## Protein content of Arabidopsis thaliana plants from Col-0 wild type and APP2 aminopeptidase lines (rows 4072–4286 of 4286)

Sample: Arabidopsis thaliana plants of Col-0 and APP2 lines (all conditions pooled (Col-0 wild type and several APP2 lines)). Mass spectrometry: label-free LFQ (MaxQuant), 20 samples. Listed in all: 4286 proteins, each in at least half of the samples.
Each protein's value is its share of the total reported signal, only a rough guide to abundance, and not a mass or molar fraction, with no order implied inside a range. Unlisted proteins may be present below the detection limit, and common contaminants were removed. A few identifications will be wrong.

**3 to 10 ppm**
AAE17 Probable acyl-activating enzyme 17, peroxisomal [F4KBF3]
ABCG12 ABC transporter G family member 12 [Q9C8K2]
AL3 PHD finger protein ALFIN-LIKE 3 [Q9M2B4]
AL4 PHD finger protein ALFIN-LIKE 4 [O81488]
APK2 Adenylyl-sulfate kinase 2, chloroplastic [O49196]
ARC5 Dynamin-like protein ARC5 [Q84N64]
At1g04340 (thale cress) hypothetical protein [AT1G04340]
At1g06070 basic leucine-zipper 69 [AT1G06070]
At1g11480 Eukaryotic translation initiation factor-like protein [AT1G11480]
At1g27752 Ubiquitin system component Cue protein [AT1G27752]
At1g29840 Alpha/beta-Hydrolases superfamily protein [AT1G29840]
At1g30070 Calcyclin-binding protein [AT1G30070]
AT1G31410 ENLARGED FIL EXPRESSION DOMAIN 2
At1g53120 RNA-binding S4 domain-containing protein [AT1G53120]
At1g55980 FAD/NAD(P)-binding oxidoreductase family protein [AT1G55980]
At1g59600 ZCW7 [AT1G59600]
At1g65900 Plant/protein [AT1G65900]
At1g73390 At1g73390 [AT1G73390]
At1g75510 At1g75700 [AT1G75510]
AT1G80770.4_neo1 pigment defective 318
At2g01220 Uncharacterized protein At2g01220 [AT2G01220]
AT2G07360 TPLATE-associated SH3 domain containing protein
At2g13440 Glucose-inhibited division family A protein [AT2G13440]
At2g23370 Cyclin delta-3 [AT2G23370]
At2g25430 Putative clathrin assembly protein At2g25430 [Q8LF20]
At2g43180 Phosphoenolpyruvate carboxylase family protein [AT2G43180]
At2g43620 Endochitinase At2g43620 [O22841]
At2g44730 Alcohol dehydrogenase transcription factor Myb/SANT-like family protein [AT2G44730]
At2g46220 NTF2-like domain-containing protein [AT2G46220]
At3g01590 glucose-6-phosphate 1-epimerase [AT3G01590]
At3g03590 DM2 domain-containing protein [AT3G03590]
At3g07300 Translation initiation factor eIF2B subunit beta [AT3G07300]
At3g12010 C18orf8 [AT3G12010]
AT3G13224 RNA-binding glycine-rich protein D3
At3g14620 cytochrome P450, family 72, subfamily A, polypeptide 8 [AT3G14620]
At3g16200 DNA-directed RNA polymerase subunit beta [AT3G16200]
At3g18390 embryo defective 1865 [AT3G18390]
At3g21360 Clavaminate synthase-like protein At3g21360 [Q9LIG0]
At3g22520 DUF7081 domain-containing protein [AT3G22520]
AT3G22950.2 modified transport to the vacuole 8, ADP-ribosylation factor like 5, ADP-ribosylation factor C1
At3g51980 Nucleotide exchange factor Fes1 domain-containing protein [AT3G51980]
At3g55600 At3g55600 [AT3G55600]
AT3G56750.1_neo1
At3g58470 Protein-lysine N-methyltransferase At3g58470 [AT3G58470]
AT3G59820.4_neo1 leucine zipper-EF-hand-containing transmembrane protein 1
At3g62560 small monomeric GTPase [AT3G62560]
At4g12310 cytochrome P450, family 706, subfamily A, polypeptide 5 [AT4G12310]
AT4G13550 HEAT INDUCIBLE LIPASE1
At4g32590 2Fe-2S ferredoxin-type domain-containing protein [AT4G32590]
At4g40050 Signal transducer, putative (DUF3550/UPF0682) [AT4G40050]
At5g18940 At5g18940 [AT5G18940]
At5g19050 Uncharacterized protein [AT5G19050]
At5g24260 At5g24260 [AT5G24260]
AT5G38900 Protein Disulfide Isomerase
At5g58410 E3 ubiquitin-protein ligase listerin [Q9FGI1]
At5g59210 Myosin heavy chain-like protein [AT5G59210]
AT5G66920.1_neo1 SKU5 similar 17
BGLU16 Beta-glucosidase 16 [Q9M1D0]
CBSDUF1 DUF21 domain-containing protein At4g14240 [Q67XQ0]
CESA5/CESA6/CESA2/… Cellulose synthase A catalytic subunit 5 [UDP-forming] [Q8L778]
CS26 S-sulfo-L-cysteine synthase (O-acetyl-L-serine-dependent), chloroplastic [O22682]
CYCLASE2 Cyclase-like protein 2 [Q94JT5]
CYP21-2 Peptidyl-prolyl cis-trans isomerase CYP21-2 [Q8L8W5]
CYP71B26 Cytochrome P450 71B26 [Q9LTL0]
DER1 Derlin-1 [Q8VZU9]
DHDPS1 4-hydroxy-tetrahydrodipicolinate synthase 1, chloroplastic [Q9LZX6]
DHFS Dihydrofolate synthetase [F4JYE9]
DPL1 Sphingosine-1-phosphate lyase [Q9C509]
DRT100 DNA damage-repair/toleration protein DRT100 [Q00874]
ECI3 Enoyl-CoA delta isomerase 3 [O23300]
EIN2 Ethylene-insensitive protein 2 [Q9S814]
ELC Protein ELC [Q9LHG8]
EMB514 Protein EMBRYO DEFECTIVE 514 [Q8L557]
EXL2 Protein EXORDIUM-like 2 [Q9FE06]
EXLB1 Expansin-like B1 [O23547]
FCLY Farnesylcysteine lyase [P57681]
FIM5 Fimbrin-5 [Q9FKI0]
FKBP53 Peptidyl-prolyl cis-trans isomerase FKBP53 [Q93ZG9]
FMOGS-OX5 Flavin-containing monooxygenase FMO GS-OX5 [A8MRX0]
FTCD-L Formiminotransferase cyclodeaminase-like protein [Q9SKT4]
FTSHI4 Probable inactive ATP-dependent zinc metalloprotease FTSHI 4, chloroplastic [F4KF14]
GAUT7 Probable galacturonosyltransferase 7 [Q9ZVI7]
GLN2 Glutamine synthetase, chloroplastic/mitochondrial [Q43127]
GPAT8 Probable glycerol-3-phosphate acyltransferase 8 [Q5XF03]
GPP1 (DL)-glycerol-3-phosphatase 1, mitochondrial [F4JTE7]
HDA19 Histone deacetylase 19 [O22446]
IAR1 IAA-alanine resistance protein 1 [Q9M647]
ILL2 IAA-amino acid hydrolase ILR1-like 2 [P54970]
LCAT1 Lecithin-cholesterol acyltransferase-like 1 [Q9FZI8]
LIG1 DNA ligase 1 [Q42572]
LPAT2 1-acyl-sn-glycerol-3-phosphate acyltransferase 2 [Q8LG50]
LRX5 Leucine-rich repeat extensin-like protein 5 [Q9SN46]
MAEA Protein MAEA homolog [Q9M2V9]
MAG5 Protein transport protein SEC16A homolog [Q9FGK9]
MAP70.1 Microtubule-associated protein 70-1 [Q9C9X0]
MLO2 MLO-like protein 2 [Q9SXB6]
MPK16 Mitogen-activated protein kinase 16 [Q8W4J2]
MTN2 5'-methylthioadenosine/S-adenosylhomocysteine nucleosidase [Q7XA67]
NPF6.4 Protein NRT1/ PTR FAMILY 6.4 [Q9LVE0]
NRPB3 DNA-directed RNA polymerases II, IV and V subunit 3 [Q39211]
OS9 Protein OS-9 homolog [Q8GWH3]
PDR2 Probable manganese-transporting ATPase PDR2 [Q9LT02]
PER51 Peroxidase 51 [Q9SZE7]
POSF21 Probable transcription factor PosF21 [Q04088]
POT3 Potassium transporter 3 [Q9FE38]
PYD2 Dihydropyrimidinase [Q9FMP3]
PYRR Riboflavin biosynthesis protein PYRR, chloroplastic [Q9STY4]
RABA5C/RABA5E Ras-related protein RABA5c [P28187]
RAD23A Probable ubiquitin receptor RAD23a [Q84L32]
RECA DNA repair protein recA homolog 1, chloroplastic [Q39199]
RER5/RER6 Protein RETICULATA-RELATED 5, chloroplastic [Q9SIY5]
RH30 DEAD-box ATP-dependent RNA helicase 30 [Q8W4R3]
RH7 DEAD-box ATP-dependent RNA helicase 7 [Q39189]
RLP4 Receptor-like protein 4 [F4HWL3]
S-ACP-DES1 Stearoyl-[acyl-carrier-protein] 9-desaturase 1, chloroplastic [Q9LF04]
SBT1.2 Subtilisin-like protease SBT1.2 [O64495]
SBT2.6 Subtilisin-like protease SBT2.6 [Q9SZV5]
SCPL45 Serine carboxypeptidase-like 45 [Q93Y09]
SCPL50 Serine carboxypeptidase-like 50 [Q9M9Q6]
SCYL2B SCY1-like protein 2 B [Q9C9H8]
SEOB Protein SIEVE ELEMENT OCCLUSION B [Q9SS87]
SPD1 Protein SEEDLING PLASTID DEVELOPMENT 1 [F4J3R7]
SPK1 Guanine nucleotide exchange factor SPIKE 1 [Q8SAB7]
SRK2D/SRK2E/SRK2I Serine/threonine-protein kinase SRK2D [Q39192]
SRP14 Signal recognition particle 14 kDa protein [O04421]
SYP52 Syntaxin-52 [Q94KK7]
TERC Thylakoid membrane protein TERC, chloroplastic [F4JZG9]
THA8 Protein THYLAKOID ASSEMBLY 8, chloroplastic [Q9LVW6]
THIM Hydroxyethylthiazole kinase [Q9LIQ4]
TIC100 Protein TIC 100 [Q8LPR8]
TIM9 Mitochondrial import inner membrane translocase subunit TIM9 [Q9XGX9]
TPK1 Thiamine pyrophosphokinase 1 [B9DGU7]
TTM1 Inorganic pyrophosphatase TTM1 [Q9C9B9]
UEV1A Ubiquitin-conjugating enzyme E2 variant 1A [Q93YP0]
UGT72B3 UDP-glycosyltransferase 72B3 [Q9LNI1]
UPF3 Regulator of nonsense transcripts UPF3 [Q9FVW4]
UXS4 UDP-glucuronic acid decarboxylase 4 [Q8S8T4]
VPS18 Vacuolar sorting protein 18 [F4IDS7]
VPS54 Vacuolar protein sorting-associated protein 54, chloroplastic [F4JT76]
VTI12 Vesicle transport v-SNARE 12 [Q9SEL5]
WAK2 Wall-associated receptor kinase 2 [Q9LMP1]
WAKL9 Wall-associated receptor kinase-like 9 [Q9C9L5]
WIN2/At5g24940 Probable protein phosphatase 2C 59 [Q8RXV3]
XDH2/XDH1 Xanthine dehydrogenase 2 [F4JLI5]

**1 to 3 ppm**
AAO2 Indole-3-acetaldehyde oxidase [Q7G192]
ABCG32 ABC transporter G family member 32 [O81016]
AGD14 Probable ADP-ribosylation factor GTPase-activating protein AGD14 [Q8RXE7]
At1g15810 Small ribosomal subunit protein uS15c [AT1G15810]
At1g16730 unknown protein 6 [AT1G16730]
At1g20760 Arabidopsis thaliana EH domain containing protein 1 [AT1G20760]
At1g28540 (thale cress) hypothetical protein [AT1G28540]
At1g28670/At1g28650/At1g28640 GDSL esterase/lipase At1g28670 [Q38894]
At1g64330 At1g64330 [AT1G64330]
AT2G16940 CC1- LIKE SPLICING FACTOR
At2g20940 DUF1279 domain-containing protein [AT2G20940]
At2g25355 Ribosomal RNA-processing protein 40 [AT2G25355]
At2g29320/At2g29300 Tropinone reductase homolog At2g29320 [Q9ZW15]
At3g08680 Probable inactive receptor kinase At3g08680 [Q9C9Y8]
At3g08780 AT3g08780/F17O14_25 [AT3G08780]
At3g15180 ARM repeat superfamily protein [AT3G15180]
At3g18230 Uncharacterized protein At3g18230 [AT3G18230]
AT3G18270 cytochrome P450, family 77, subfamily A, polypeptide 5 pseudogene
At3g19240 DEFECTIVE EMBRYO AND MERISTEMS 2 [AT3G19240]
AT3G24420.1
At3g26560 Probable pre-mRNA-splicing factor ATP-dependent RNA helicase DEAH5 [Q38953]
At4g00090 AT4g00090/F6N15_8 [AT4G00090]
At4g39860 DUF4057 domain-containing protein [AT4G39860]
At5g06770 Zinc finger CCCH domain-containing protein 52 [Q9FG30]
At5g27410 Branched-chain-amino-acid aminotransferase-like protein 2 [Q9ASR4]
At5g51220 Uncharacterized protein At5g51220 [AT5G51220]
At5g56900 Zinc finger CCCH domain-containing protein 64 [Q84WU9]
At5g59140 Elongin-C [AT5G59140]
BIP3 Heat shock 70 kDa protein BIP3 [Q8H1B3]
BLH1 BEL1-like homeodomain protein 1 [Q9SJ56]
BRR2C DExH-box ATP-dependent RNA helicase DExH14 [Q9FNQ1]
CBSDUFCH1/CBSDUFCH2 Putative DUF21 domain-containing protein At3g13070, chloroplastic [Q9LK65]
CKL1/CKL12 Casein kinase 1-like protein 1 [P42158]
CRK40/CRK39 Cysteine-rich receptor-like protein kinase 40 [Q9SYS3]
CRWN1 Protein CROWDED NUCLEI 1 [F4HRT5]
CUL3A/CUL3B Cullin-3A [Q9ZVH4]
DCP2 mRNA-decapping enzyme subunit 2 [Q8GW31]
DOT2 SART-1 family protein DOT2 [Q9LFE0]
ECT3 YTH domain-containing protein ECT3 [F4K1Z0]
FBN5 Fibrillin-5, chloroplastic [Q5M755]
FH Frataxin, mitochondrial [Q9ZR07]
HERK1 Receptor-like protein kinase HERK 1 [Q9LX66]
HOS1 E3 ubiquitin-protein ligase HOS1 [Q84JU6]
IREH1 Probable serine/threonine protein kinase IREH1 [F4J6F6]
LAP3 Leucine aminopeptidase 3, chloroplastic [Q8RX72]
LECRK44 L-type lectin-domain containing receptor kinase IV.4 [O81291]
LHT1/At1g48640 Lysine histidine transporter 1 [Q9FKS8]
MOS14 Transportin MOS14 [Q8GUL2]
MRF1 MA3 DOMAIN-CONTAINING TRANSLATION REGULATORY FACTOR 1 [Q94BR1]
NDT2 Nicotinamide adenine dinucleotide transporter 2, mitochondrial [Q8RWA5]
NSL1 MACPF domain-containing protein NSL1 [Q9SGN6]
NSRA Nuclear speckle RNA-binding protein A [A1A6K6]
OXA1 Mitochondrial inner membrane protein OXA1 [Q42191]
PDS5C Sister chromatid cohesion protein PDS5 homolog C [Q8GUP3]
PRP31 U4/U6 small nuclear ribonucleoprotein Prp31 homolog [Q8RXN6]
PUX11 Plant UBX domain-containing protein 11 [Q9ZW74]
PXN Peroxisomal nicotinamide adenine dinucleotide carrier [O04200]
SAD2 Importin beta-like SAD2 [F4IRR2]
SEC23D Protein transport protein SEC23 D [Q9ZQH3]
TENA_E Bifunctional TENA-E protein [Q9ASY9]
THO3 THO complex subunit 3 [Q9FKT5]
TMK3 Receptor-like kinase TMK3 [Q9SIT1]
TMN2 Transmembrane 9 superfamily member 2 [Q940S0]
TPR2 Topless-related protein 2 [Q9LRZ0]
TS2 Threonine synthase 2, chloroplastic [Q9SSP5]
UEV1B Ubiquitin-conjugating enzyme E2 variant 1B [Q9CAB6]
UGT73B2 UDP-glucosyl transferase 73B2 [Q94C57]
VPS11 Vacuolar protein-sorting-associated protein 11 homolog [Q9SJ40]
VPS39 Vacuolar sorting protein 39 [Q8L5Y0]
ZHD9 Zinc-finger homeodomain protein 9 [Q9LHF0]

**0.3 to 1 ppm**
AT3G06670.1 PLATINUM SENSITIVE 2 LIKE, Suppressor of MEK 1